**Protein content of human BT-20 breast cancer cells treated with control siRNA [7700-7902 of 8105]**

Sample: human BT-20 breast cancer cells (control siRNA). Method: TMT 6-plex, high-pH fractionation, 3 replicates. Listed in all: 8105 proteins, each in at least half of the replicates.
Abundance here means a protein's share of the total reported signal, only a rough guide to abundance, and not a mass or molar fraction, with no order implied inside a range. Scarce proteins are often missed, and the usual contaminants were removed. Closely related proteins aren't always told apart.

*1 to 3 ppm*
- ABCC8 ATP-binding cassette sub-family C member 8
- ACTR3B Actin-related protein 3B
- ADCK2 Uncharacterized aarF domain-containing protein kinase 2
- ADIPOR1 Adiponectin receptor protein 1
- ALG12 Dol-P-Man:Man(7)GlcNAc(2)-PP-Dol alpha-1,6-mannosyltransferase
- ALKBH1 Nucleic acid dioxygenase ALKBH1
- ALKBH7 Alpha-ketoglutarate-dependent dioxygenase alkB homolog 7, mitochondrial
- APBA3 Amyloid-beta A4 precursor protein-binding family A member 3
- ARHGAP26 Rho GTPase-activating protein 26
- ARHGAP44 Rho GTPase-activating protein 44
- ARHGEF37 Rho guanine nucleotide exchange factor 37
- ARHGEF39 Rho guanine nucleotide exchange factor 39
- ARHGEF6 Rho guanine nucleotide exchange factor 6
- ARMC9 LisH domain-containing protein ARMC9
- ARMCX5 Armadillo repeat-containing X-linked protein 5
- ASB3 Ankyrin repeat and SOCS box protein 3
- BAHCC1 BAH and coiled-coil domain-containing protein 1
- BCL2L11 Bcl-2-like protein 11
- BLMH Bleomycin hydrolase
- BOLA1 BolA-like protein 1
- BRCA2 Breast cancer type 2 susceptibility protein
- BTD Biotinidase
- C17orf85 Nuclear cap binding subunit 3
- CARD14 Caspase recruitment domain-containing protein 14
- CCBL1 Cysteine conjugate-beta lyase cytoplasmic (Glutamine transaminase K, kyneurenine aminotransferase), isoform CRA_b
- CDCA7 Cell division cycle-associated protein 7
- CEP104 Centrosomal protein of 104 kDa
- CEP68 Centrosomal protein of 68 kDa
- CFAP418 Cilia- and flagella-associated protein 418
- CHST3 Carbohydrate sulfotransferase 3
- CHURC1 Protein Churchill
- CLN3 Battenin
- CNOT6L CCR4-NOT transcription complex subunit 6-like
- COL4A2 Collagen alpha-2(IV) chain
- DGAT1 Diacylglycerol O-acyltransferase 1
- DGKQ Diacylglycerol kinase theta
- DLG4 Disks large homolog 4
- DNAH5 Dynein axonemal heavy chain 5
- DPF1 Zinc finger protein neuro-d4
- DPH6 Diphthine--ammonia ligase
- DTWD2 tRNA-uridine aminocarboxypropyltransferase 2
- DTX3 Probable E3 ubiquitin-protein ligase DTX3
- DUSP16 Dual specificity protein phosphatase 16
- DVL1 Segment polarity protein dishevelled homolog DVL-1
- DYNC2I1 Cytoplasmic dynein 2 intermediate chain 1
- DYRK2 Dual specificity tyrosine-phosphorylation-regulated kinase 2
- EDEM1 ER degradation-enhancing alpha-mannosidase-like protein 1
- EFNB3 Ephrin-B3
- EIF2AK1 Eukaryotic translation initiation factor 2-alpha kinase 1
- ELFN1 Protein ELFN1
- EPB41L4A Band 4.1-like protein 4A
- ESAM Endothelial cell-selective adhesion molecule
- ETNK2 Ethanolamine kinase 2
- ETV3 ETS translocation variant 3
- FAM107B Protein FAM107B
- FAM169A Soluble lamin-associated protein of 75 kDa
- FAM210B Protein FAM210B, mitochondrial
- FAM89B Leucine repeat adapter protein 25
- FBXO21 F-box only protein 21
- FIBCD1 Fibrinogen C domain-containing protein 1
- FOXJ3 Forkhead box protein J3
- FZR1 Fizzy-related protein homolog
- GAS2L1 GAS2-like protein 1
- GBP3 Guanylate-binding protein 3
- GEMIN7 Gem-associated protein 7
- GPBP1 GC-rich promoter binding protein 1, isoform CRA_c
- GTF2H5 General transcription factor IIH subunit 5
- H7C0S8 Argininosuccinate lyase
- HDGFL3 Hepatoma-derived growth factor-related protein 3
- HOXC13 Homeobox protein Hox-C13
- HSPA12A Heat shock 70 kDa protein 12A
- HYAL2 Hyaluronidase-2
- IFI16 Gamma-interferon-inducible protein 16
- IFIT1 Antiviral innate immune response effector IFIT1
- IFNAR2-IL10RB Interferon alpha/beta receptor 2
- IFT80 Intraflagellar transport protein 80 homolog
- INO80C INO80 complex subunit C
- INPP5B Type II inositol 1,4,5-trisphosphate 5-phosphatase
- KLF13 Krueppel-like factor 13
- KLF8 Krueppel-like factor 8
- KRT8 Keratin, type II cytoskeletal 8
- LATS2 Serine/threonine-protein kinase LATS2
- LNX1 E3 ubiquitin-protein ligase LNX
- LNX2 Ligand of Numb protein X 2
- LRFN1 Leucine-rich repeat and fibronectin type III domain-containing protein 1
- LRRC8C Volume-regulated anion channel subunit LRRC8C
- LSM1 U6 snRNA-associated Sm-like protein LSm1
- LSM11 U7 snRNA-associated Sm-like protein LSm11
- LTBP1 Latent-transforming growth factor beta-binding protein 1
- LYRM1 LYR motif-containing protein 1
- MACC1 Metastasis-associated in colon cancer protein 1
- MALT1 Mucosa-associated lymphoid tissue lymphoma translocation protein 1
- MAML2 Mastermind-like protein 2
- MANBAL Protein MANBAL
- MAPKBP1 Mitogen-activated protein kinase-binding protein 1
- MAST3 Microtubule-associated serine/threonine-protein kinase 3
- MBNL3 Muscleblind-like protein 3
- MEX3C RNA-binding E3 ubiquitin-protein ligase MEX3C
- MMAA MMAA protein
- MPP1 55 kDa erythrocyte membrane protein
- MPPE1 Metallophosphoesterase 1
- MRE11A Double-strand break repair protein MRE11A
- MREG Melanoregulin
- MT-ND5 NADH-ubiquinone oxidoreductase chain 5
- MTERF1 Transcription termination factor 1, mitochondrial
- MTMR4 Phosphatidylinositol-3,5-bisphosphate 3-phosphatase MTMR4
- MYH13 Myosin-13
- N4BP2L2 NEDD4-binding protein 2-like 2
- NAAA N-acylethanolamine-hydrolyzing acid amidase
- NACA4P Putative nascent polypeptide-associated complex subunit alpha-like protein
- NADK NAD kinase
- NAT1 Arylamine N-acetyltransferase 1
- NDRG1 Protein NDRG1
- NEDD9 Enhancer of filamentation 1
- NFYA Nuclear transcription factor Y subunit alpha
- NIN Ninein
- OMA1 Metalloendopeptidase OMA1, mitochondrial
- P3R3URF-PIK3R3 Phosphatidylinositol 3-kinase regulatory subunit gamma
- PADI1 Protein-arginine deiminase type-1
- PAGR1 PAXIP1-associated glutamate-rich protein 1
- PARVB Beta-parvin
- PCBP4 Poly(rC)-binding protein 4
- PCSK7 Proprotein convertase subtilisin/kexin type 7
- PGAP1 GPI inositol-deacylase
- PHACTR1 Phosphatase and actin regulator 1
- PIK3CD Phosphatidylinositol 4,5-bisphosphate 3-kinase catalytic subunit delta isoform
- PJA2 E3 ubiquitin-protein ligase Praja-2
- PLA2G4F Cytosolic phospholipase A2 zeta
- PLAAT3 Phospholipase A and acyltransferase 3
- PLEKHM1 Pleckstrin homology domain-containing family M member 1
- PPM1D Protein phosphatase 1D
- PRIMPOL DNA-directed primase/polymerase protein
- PRKAB2 5'-AMP-activated protein kinase subunit beta-2
- PSMG3 Proteasome assembly chaperone 3
- PTPN13 Tyrosine-protein phosphatase non-receptor type 13
- PTTG1 Securin
- R3HCC1L Coiled-coil domain-containing protein R3HCC1L
- RAB3IP Rab-3A-interacting protein
- RAD51B DNA repair protein RAD51 homolog 2
- RBM4B RNA-binding protein 4B
- RLIM E3 ubiquitin-protein ligase RLIM
- RNF11 RING finger protein 11
- RNF135 E3 ubiquitin-protein ligase RNF135
- RNF187 E3 ubiquitin-protein ligase RNF187
- RPGRIP1L Protein fantom
- RRAGD Ras-related GTP-binding protein D
- RTN1 Reticulon-1
- SAMD12 Sterile alpha motif domain-containing protein 12
- SAMD8 Sphingomyelin synthase-related protein 1
- SARDH Sarcosine dehydrogenase, mitochondrial
- SAYSD1 SAYSvFN domain-containing protein 1
- SETD6 N-lysine methyltransferase SETD6
- SHPRH E3 ubiquitin-protein ligase SHPRH
- SIRT7 NAD-dependent protein deacetylase sirtuin-7
- SLC15A4 Solute carrier family 15 member 4
- SLC22A4 Solute carrier family 22 member 4
- SLC25A28 Mitoferrin-2
- SLC46A1 Proton-coupled folate transporter
- SLC4A8 Electroneutral sodium bicarbonate exchanger 1
- SLC52A3 Solute carrier family 52, riboflavin transporter, member 3
- SLFN5 Schlafen family member 5
- SNX25 Sorting nexin-25
- SPARCL1 SPARC-like protein 1
- SPTBN4 Non-erythrocytic beta-spectrin 4
- SS18L1 Calcium-responsive transactivator
- STK35 Serine/threonine-protein kinase 35
- SULT1A2 Sulfotransferase 1A2
- SYNE4 Nesprin-4
- TADA2B Transcriptional adapter 2-beta
- TAF1D TATA box-binding protein-associated factor RNA polymerase I subunit D
- TAF9B Transcription initiation factor TFIID subunit 9B
- TAGLN3 Transgelin-3
- TBC1D8 TBC1 domain family member 8
- TENT4A Terminal nucleotidyltransferase 4A
- TGM4 Protein-glutamine gamma-glutamyltransferase 4
- TICRR Treslin
- TRAF3IP2 E3 ubiquitin ligase TRAF3IP2
- TRAPPC2 Trafficking protein particle complex subunit 2
- TRIM16L Tripartite motif-containing protein 16-like protein
- TRPM3 Transient receptor potential cation channel subfamily M member 3
- TSPAN31 Tetraspanin-31
- TTC8 Tetratricopeptide repeat protein 8
- TWNK Twinkle mtDNA helicase
- UBE3B Ubiquitin-protein ligase E3B
- UBTD1 Ubiquitin domain-containing protein 1
- VAMP4 Vesicle-associated membrane protein 4
- WASH6P WAS protein family homolog 6
- WDR19 WD repeat-containing protein 19
- WDR90 WD repeat-containing protein 90
- YBEY Endoribonuclease YbeY
- ZBTB44 Zinc finger and BTB domain-containing protein 44
- ZDHHC14 Palmitoyltransferase ZDHHC14
- ZKSCAN3 Zinc finger protein with KRAB and SCAN domains 3
- ZMAT3 Zinc finger matrin-type protein 3
- ZNF28 Zinc finger protein 28
- ZNF32 Zinc finger protein 32
- ZNF462 Zinc finger protein 462
- ZNF507 ZNF507 protein
- ZNF524 Zinc finger protein 524
- ZNF630 Zinc finger protein 630
- ZNF816 Zinc finger protein 816
- ZNF829 Zinc finger protein 829
- ZNF93 Zinc finger protein 93